Vma12 (Vacuolar ATPase assembly protein VMA12), Rattus norvegicus

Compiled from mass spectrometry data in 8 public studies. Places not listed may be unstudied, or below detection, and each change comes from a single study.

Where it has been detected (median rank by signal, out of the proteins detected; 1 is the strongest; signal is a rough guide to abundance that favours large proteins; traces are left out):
- NR8383 cells [no. 2200 of 6000 (1 study)]
- testis [no. 2800 of 5600 (1 study)]
- heart [no. 3700 of 6700 (1 study)]
- neurointermediate lobe of pituitary [no. 4600 of 7000 (1 study)]
- INS-1E cells [no. 6300 of 10000 (1 study)]

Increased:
- 24 h after oleic acid vs before treatment [lung tissue of rats]: 2.3-fold (n=3)
- iE-DAP with CDX vs iE-DAP alone [rat alveolar macrophage NR8383 cells]: 1.5-fold (n=4)

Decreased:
- 3 days of differentiation vs undifferentiated myoblasts [membrane-enriched fraction of rat L6 myoblast cell line differentiated into myotubes]: 1.3-fold (n=3)
- 7-day myotubes vs undifferentiated myoblasts [membrane-enriched fraction of rat L6 myoblast cell line differentiated into myotubes]: 1.6-fold (n=3)

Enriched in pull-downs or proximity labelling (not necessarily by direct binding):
- UV crosslinking vs no UV, after pacSph labelling [streptavidin pull-downs of pacSph-labelled sphingolipid-protein complexes from Sgpl1-knockout rat Ins1E cells]: 7.2-fold (n=4, technical repeats)

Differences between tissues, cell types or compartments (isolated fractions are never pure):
- membrane fraction vs total lysate [Rattus norvegicus INS-1E cells]: 2-fold higher (n=3)
- testis vs kidney [Rattus norvegicus]: quantified only in testis (n=4)